**transgelin isoform X1 (XP_005667427.1) in Sus scrofa**

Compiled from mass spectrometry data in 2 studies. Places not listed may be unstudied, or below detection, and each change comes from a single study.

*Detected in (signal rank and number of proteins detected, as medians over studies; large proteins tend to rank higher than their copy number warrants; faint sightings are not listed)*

• skeletal muscle	rank 430 of 2100 (1 study)
• heart	rank 460 of 1700 (1 study)
• biceps femoris muscle	rank 480 of 910 (1 study)
• triceps brachii muscle	rank 640 of 950 (1 study)